# CAR 26:0

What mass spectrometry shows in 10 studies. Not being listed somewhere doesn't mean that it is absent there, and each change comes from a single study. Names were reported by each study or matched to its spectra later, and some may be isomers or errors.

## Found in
  blood plasma (Homo sapiens) [3 studies]
  feces (Homo sapiens) [2 studies]
  blood serum (Homo sapiens) [1 study]
  blood serum (Homo sapiens with Plasmodium falciparum) [1 study]
  thyroid (Homo sapiens) [1 study]
  blood (Homo sapiens) [1 study]
  blood plasma (Mus musculus) [1 study]
  extensor digitorum longus muscle (Mus musculus) [1 study]
  soleus muscle (Mus musculus) [1 study]
  blood plasma (Rattus norvegicus) [1 study]
  heart (Rattus norvegicus) [1 study]
  kidney (Rattus norvegicus) [1 study]
  adrenal gland (Rattus norvegicus) [1 study]
  colon (Rattus norvegicus) [1 study]
  spleen (Rattus norvegicus) [1 study]
  ovary (Rattus norvegicus) [1 study]
  lung (Rattus norvegicus) [1 study]
  small intestine (Rattus norvegicus) [1 study]
  liver (Rattus norvegicus) [1 study]
  feces (microbial community with Homo sapiens) [1 study]

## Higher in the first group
  8 weeks of endurance training vs sedentary control, females — adrenal gland of young adult female F344 rats — 1.5-fold (n=5)

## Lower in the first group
  septic shock with gram-negative bloodstream infection vs ICU controls — blood plasma of adult intensive care unit patients — 2.2-fold (n=21)